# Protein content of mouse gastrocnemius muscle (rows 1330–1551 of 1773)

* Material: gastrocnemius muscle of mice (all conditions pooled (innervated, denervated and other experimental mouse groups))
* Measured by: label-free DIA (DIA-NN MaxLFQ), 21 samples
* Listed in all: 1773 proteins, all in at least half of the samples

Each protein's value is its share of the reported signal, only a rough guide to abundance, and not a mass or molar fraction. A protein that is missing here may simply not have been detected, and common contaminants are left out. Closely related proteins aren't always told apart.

gene	accession	name	abundance (ppm)
Rpl23a	P62751	Large ribosomal subunit protein uL23	17
Ppp1r2	Q9DCL8	Protein phosphatase inhibitor 2	17
Csnk2a1	Q60737	Casein kinase II subunit alpha	17
Sar1a	P36536	Small COPII coat GTPase SAR1A	17
Ipo5	Q8BKC5	Importin-5	17
Ppp6r3	Q922D4	Serine/threonine-protein phosphatase 6 regulatory subunit 3	17
Ube2i	P63280	SUMO-conjugating enzyme UBC9	17
Nudt9	Q8BVU5	ADP-ribose pyrophosphatase, mitochondrial	17
S100a6	P14069	Protein S100-A6	17
Prkcsh	O08795	Glucosidase 2 subunit beta	17
Pin1	Q9QUR7	Peptidyl-prolyl cis-trans isomerase NIMA-interacting 1	17
Ociad1	Q9CRD0	OCIA domain-containing protein 1	17
Rabggta	Q9JHK4	Geranylgeranyl transferase type-2 subunit alpha	17
Tnmd	Q9EP64	Tenomodulin	17
Rbm24	D3Z4I3	RNA-binding protein 24	17
Gcdh	Q60759	Glutaryl-CoA dehydrogenase, mitochondrial	16
Akap12	Q9WTQ5	A-kinase anchor protein 12	16
Rab14	Q91V41	Ras-related protein Rab-14	16
Cul4a	Q3TCH7	Cullin-4A	16
Cfi	Q61129	Complement factor I	16
Hmgcl	P38060	Hydroxymethylglutaryl-CoA lyase, mitochondrial	16
Bcl2l13	P59017	Bcl-2-like protein 13	16
Clint1	Q99KN9	Clathrin interactor 1	16
Bckdha	P50136	2-oxoisovalerate dehydrogenase subunit alpha, mitochondrial	16
Ace	P09470	Angiotensin-converting enzyme	16
Nomo1	Q6GQT9	BOS complex subunit NOMO1	16
Arpc5l	Q9D898	Actin-related protein 2/3 complex subunit 5-like protein	16
Mapk3	Q63844	Mitogen-activated protein kinase 3	16
Ppp3r1	Q63810	Calcineurin subunit B type 1	16
Ethe1	Q9DCM0	Persulfide dioxygenase ETHE1, mitochondrial	16
Pdcd5	P56812	Programmed cell death protein 5	16
Ptgr3	Q8BGC4	Prostaglandin reductase-3	16
Dnase1l1	Q9D7J6	Deoxyribonuclease-1-like 1	16
Pdap1	Q3UHX2	28 kDa heat- and acid-stable phosphoprotein	16
Dnaja3	Q99M87	DnaJ homolog subfamily A member 3, mitochondrial	15
Ap2a2	P17427	AP-2 complex subunit alpha-2	15
Rtn3	Q9ES97	Reticulon-3	15
Slc3a2	P10852	Amino acid transporter heavy chain SLC3A2	15
Tmed2	Q9R0Q3	Transmembrane emp24 domain-containing protein 2	15
Lmod3	E9QA62	Leiomodin-3	15
Rps26	P62855	Small ribosomal subunit protein eS26	15
Lcp1	Q61233	Plastin-2	15
Abcc9	P70170	ATP-binding cassette sub-family C member 9	15
Dcaf8	Q8N7N5	DDB1- and CUL4-associated factor 8	15
Igfbp5	Q07079	Insulin-like growth factor-binding protein 5	15
Xdh	Q00519	Xanthine dehydrogenase/oxidase	15
Epm2aip1	Q8VEH5	EPM2A-interacting protein 1	15
Rcsd1	Q3UZA1	CapZ-interacting protein	15
Hypk	Q9CR41	Huntingtin-interacting protein K	15
Fhod1	Q6P9Q4	FH1/FH2 domain-containing protein 1	15
Snx3	O70492	Sorting nexin-3	15
Dnajc11	Q5U458	DnaJ homolog subfamily C member 11	15
Fabp5	Q05816	Fatty acid-binding protein 5	15
Acad8	Q9D7B6	Isobutyryl-CoA dehydrogenase, mitochondrial	15
Timm10b	Q9WV96	Mitochondrial import inner membrane translocase subunit Tim10 B	15
Arpc1b	Q9WV32	Actin-related protein 2/3 complex subunit 1B	14
Sgcd	P82347	Delta-sarcoglycan	14
H2-Q10	P01898	H-2 class I histocompatibility antigen, Q10 alpha chain	14
Ube2m	P61082	NEDD8-conjugating enzyme Ubc12	14
Snrpd2	P62317	Small nuclear ribonucleoprotein Sm D2	14
Rbbp9	O88851	Serine hydrolase RBBP9	14
Pter	Q60866	N-acetyltaurine hydrolase	14
G6pdx	Q00612	Glucose-6-phosphate 1-dehydrogenase X	14
Khdrbs1	Q60749	KH domain-containing, RNA-binding, signal transduction-associated protein 1	14
Ube2b	P63147	Ubiquitin-conjugating enzyme E2 B	14
Cluh	Q5SW19	Clustered mitochondria protein homolog	14
Cfb	P04186	Complement factor B	14
Uchl5	Q9WUP7	Ubiquitin carboxyl-terminal hydrolase isozyme L5	14
Cmas	Q99KK2	N-acylneuraminate cytidylyltransferase	14
Coro1b	Q9WUM3	Coronin-1B	14
Vwa8	Q8CC88	von Willebrand factor A domain-containing protein 8	14
Dnm2	P39054	Dynamin-2	14
Ca1	P13634	Carbonic anhydrase 1	14
Ruvbl2	Q9WTM5	RuvB-like 2	14
Ubr4	A2AN08	E3 ubiquitin-protein ligase UBR4	14
Tpr	F6ZDS4	Nucleoprotein TPR	14
Scarb2	O35114	Lysosome membrane protein 2	14
Ube2o	Q6ZPJ3	(E3-independent) E2 ubiquitin-conjugating enzyme UBE2O	14
Epb41	P48193	Protein 4.1	14
Rnf123	Q5XPI3	E3 ubiquitin-protein ligase RNF123	14
Tmem143	Q8VD26	Transmembrane protein 143	14
Vbp1	P61759	Prefoldin subunit 3	14
Tsg101	Q61187	Tumor susceptibility gene 101 protein	14
Pkia	P63248	cAMP-dependent protein kinase inhibitor alpha	14
Tmx4	Q8C0L0	Thioredoxin-related transmembrane protein 4	14
Setd7	Q8VHL1	Histone-lysine N-methyltransferase SETD7	13
Fbxo40	P62932	F-box only protein 40	13
Sumo1	P63166	Small ubiquitin-related modifier 1	13
Ndufs7	Q9DC70	NADH dehydrogenase [ubiquinone] iron-sulfur protein 7, mitochondrial	13
Tpd52l2	Q9CYZ2	Tumor protein D54	13
L2hgdh	Q91YP0	L-2-hydroxyglutarate dehydrogenase, mitochondrial	13
Rtcb	Q99LF4	RNA-splicing ligase RtcB homolog	13
Hectd1	Q69ZR2	E3 ubiquitin-protein ligase HECTD1	13
Acacb	E9Q4Z2	Acetyl-CoA carboxylase 2	13
Ak2	Q9WTP6	Adenylate kinase 2, mitochondrial	13
Txndc5	Q91W90	Thioredoxin domain-containing protein 5	13
Edf1	Q9JMG1	Endothelial differentiation-related factor 1	13
Nexn	Q7TPW1	Nexilin	13
Rad23a	P54726	UV excision repair protein RAD23 homolog A	13
Hsd17b8	P50171	(3R)-3-hydroxyacyl-CoA dehydrogenase	13
Aldh1a1	P24549	Aldehyde dehydrogenase 1A1	13
Ndufaf5	A2APY7	Arginine-hydroxylase NDUFAF5, mitochondrial	13
Tppp3	Q9CRB6	Tubulin polymerization-promoting protein family member 3	13
Vps25	Q9CQ80	Vacuolar protein-sorting-associated protein 25	13
Eif4g2	Q62448	Eukaryotic translation initiation factor 4 gamma 2	13
Hprt1	P00493	Hypoxanthine-guanine phosphoribosyltransferase	13
Hsd17b4	P51660	Peroxisomal multifunctional enzyme type 2	13
Lactb	Q9EP89	Serine beta-lactamase-like protein LACTB, mitochondrial	13
Septin11	Q8C1B7	Septin-11	13
Copa	Q8CIE6	Coatomer subunit alpha	13
Tpp2	Q64514	Tripeptidyl-peptidase 2	13
Rpn2	Q9DBG6	Dolichyl-diphosphooligosaccharide--protein glycosyltransferase subunit 2	13
Dcun1d1	Q9QZ73	DCN1-like protein 1	13
Eif4a3	Q91VC3	Eukaryotic initiation factor 4A-III	12
Rab1a	P62821	Ras-related protein Rab-1A	12
Apool	Q78IK4	MICOS complex subunit Mic27	12
Mtfp1	Q9CRB8	Mitochondrial fission process protein 1	12
Itgb1bp2	Q9R000	Integrin beta-1-binding protein 2	12
Rpl24	Q8BP67	Large ribosomal subunit protein eL24	12
Txlnb	Q8VBT1	Beta-taxilin	12
Emc1	Q8C7X2	ER membrane protein complex subunit 1	12
Mgll	O35678	Monoglyceride lipase	12
Myh14	Q6URW6	Myosin-14	12
Fetub	Q9QXC1	Fetuin-B	12
Prkcq	Q02111	Protein kinase C theta type	12
Comp	Q9R0G6	Cartilage oligomeric matrix protein	12
Dglucy	Q8BH86	D-glutamate cyclase, mitochondrial	12
Pfdn1	Q9CWM4	Prefoldin subunit 1	12
Cep152	A2AUM9	Centrosomal protein of 152 kDa	12
Trim16	Q99PP9	Tripartite motif-containing protein 16	12
Cisd3	B1AR13	CDGSH iron-sulfur domain-containing protein 3, mitochondrial	12
Asph	Q8BSY0	Aspartyl/asparaginyl beta-hydroxylase	12
Snrpb/Snrpn	P27048	Small nuclear ribonucleoprotein-associated protein B	12
Parvb	Q9ES46	Beta-parvin	12
Farsa	Q8C0C7	Phenylalanine--tRNA ligase alpha subunit	12
Pmpcb	Q9CXT8	Mitochondrial-processing peptidase subunit beta	12
Kyat3	Q71RI9	Kynurenine--oxoglutarate transaminase 3	12
Itga1	Q3V3R4	Integrin alpha-1	12
Magt1	Q9CQY5	Dolichyl-diphosphooligosaccharide--protein glycosyltransferase subunit MAGT1	12
Dcakd	Q8BHC4	Dephospho-CoA kinase domain-containing protein	12
Uggt1	Q6P5E4	UDP-glucose:glycoprotein glucosyltransferase 1	12
Rdh14	Q9ERI6	Retinol dehydrogenase 14	12
Timm44	O35857	Mitochondrial import inner membrane translocase subunit TIM44	12
Upf1	Q9EPU0	Regulator of nonsense transcripts 1	12
Pdia6	Q922R8	Protein disulfide-isomerase A6	12
Bcap29	Q61334	B-cell receptor-associated protein 29	12
Rpl11	Q9CXW4	Large ribosomal subunit protein uL5	12
Snx5	Q9D8U8	Sorting nexin-5	12
Elavl1	P70372	ELAV-like protein 1	11
Mpc1	P63030	Mitochondrial pyruvate carrier 1	11
Mfap4	Q9D1H9	Microfibril-associated glycoprotein 4	11
Nudt4	Q8R2U6	Diphosphoinositol polyphosphate phosphohydrolase 2	11
Sec13	Q9D1M0	Protein SEC13 homolog	11
Prpsap1	Q9D0M1	Phosphoribosyl pyrophosphate synthase-associated protein 1	11
Diaph1	O08808	Protein diaphanous homolog 1	11
Sorbs1	Q62417	Sorbin and SH3 domain-containing protein 1	11
Tbc1d1	Q60949	TBC1 domain family member 1	11
Crot	Q9DC50	Peroxisomal carnitine O-octanoyltransferase	11
Lars1	Q8BMJ2	Leucine--tRNA ligase, cytoplasmic	11
Lrp1	Q91ZX7	Prolow-density lipoprotein receptor-related protein 1	11
Ankrd28	Q505D1	Serine/threonine-protein phosphatase 6 regulatory ankyrin repeat subunit A	11
Taco1	Q8K0Z7	Translational activator of cytochrome c oxidase 1	11
Sorbs3	Q9R1Z8	Vinexin	11
Rps2	P25444	Small ribosomal subunit protein uS5	11
Nudt3	Q9JI46	Diphosphoinositol polyphosphate phosphohydrolase 1	11
Ces2c	Q91WG0	Acylcarnitine hydrolase	11
Matr3	Q8K310	Matrin-3	11
Reep5	Q60870	Receptor expression-enhancing protein 5	11
Eif1	P48024	Eukaryotic translation initiation factor 1	11
Sorbs2	Q3UTJ2	Sorbin and SH3 domain-containing protein 2	11
Asl	Q91YI0	Argininosuccinate lyase	11
Nucb1	Q02819	Nucleobindin-1	11
Nsf	P46460	Vesicle-fusing ATPase	11
Thnsl2	Q80W22	Threonine synthase-like 2	11
Ufsp2	Q99K23	Ufm1-specific protease 2	11
Eftud2	O08810	116 kDa U5 small nuclear ribonucleoprotein component	11
Mybbp1a	Q7TPV4	Myb-binding protein 1A	10
Actr1b	Q8R5C5	Beta-centractin	10
Gclc	P97494	Glutamate--cysteine ligase catalytic subunit	10
Sparcl1	P70663	SPARC-like protein 1	10
Sirt5	Q8K2C6	NAD-dependent protein deacylase sirtuin-5, mitochondrial	10
Bag6	Q9Z1R2	Large proline-rich protein BAG6	10
Add3	Q9QYB5	Gamma-adducin	10
Etf1	Q8BWY3	Eukaryotic peptide chain release factor subunit 1	10
Sumo2	P61957	Small ubiquitin-related modifier 2	10
Osbpl9	A2A8Z1	Oxysterol-binding protein-related protein 9	10
Tpm4	Q6IRU2	Tropomyosin alpha-4 chain	10
Msrb2	Q78J03	Methionine-R-sulfoxide reductase B2, mitochondrial	10
Ckap5	A2AGT5	Cytoskeleton-associated protein 5	10
Stub1	Q9WUD1	E3 ubiquitin-protein ligase CHIP	10
Acsl3	Q9CZW4	Fatty acid CoA ligase Acsl3	10
Snrpd1	P62315	Small nuclear ribonucleoprotein Sm D1	10
Anpep	P97449	Aminopeptidase N	10
Rras2	P62071	Ras-related protein R-Ras2	10
Fitm1	Q91V79	Fat storage-inducing transmembrane protein 1	10
Dctpp1	Q9QY93	dCTP pyrophosphatase 1	10
Psmd5	Q8BJY1	26S proteasome non-ATPase regulatory subunit 5	9.9
Dst	Q91ZU6	Dystonin	9.9
Osbp	Q3B7Z2	Oxysterol-binding protein 1	9.9
Txndc12	Q9CQU0	Thioredoxin domain-containing protein 12	9.9
Rheb	Q921J2	GTP-binding protein Rheb	9.9
Gfer	P56213	FAD-linked sulfhydryl oxidase ALR	9.8
Serping1	P97290	Plasma protease C1 inhibitor	9.8
Cnp	P16330	2',3'-cyclic-nucleotide 3'-phosphodiesterase	9.8
Mcat	Q8R3F5	Malonyl-CoA-acyl carrier protein transacylase, mitochondrial	9.8
Rilpl1	Q9JJC6	RILP-like protein 1	9.8
Stk38	Q91VJ4	Serine/threonine-protein kinase 38	9.8
Cpe	Q00493	Carboxypeptidase E	9.7
Ppp1r1a	Q9ERT9	Protein phosphatase 1 regulatory subunit 1A	9.6
Selenot	P62342	Thioredoxin reductase-like selenoprotein T	9.6
Clic1	Q9Z1Q5	Chloride intracellular channel protein 1	9.6
Arpc4	P59999	Actin-related protein 2/3 complex subunit 4	9.5
Naga	Q9QWR8	Alpha-N-acetylgalactosaminidase	9.5
Copg1	Q9QZE5	Coatomer subunit gamma-1	9.4
Rmdn1	Q9DCV4	Regulator of microtubule dynamics protein 1	9.3
Pdcl3	Q8BVF2	Phosducin-like protein 3	9.3
Art1	Q60935	GPI-linked NAD(P)(+)--arginine ADP-ribosyltransferase 1	9.3
Gmps	Q3THK7	GMP synthase [glutamine-hydrolyzing]	9.3
Gphn	Q8BUV3	Gephyrin	9.3
Rab1b	Q9D1G1	Ras-related protein Rab-1B	9.2
Crym	O54983	Ketimine reductase mu-crystallin	9.2
Cyb5r3	Q9DCN2	NADH-cytochrome b5 reductase 3	9.1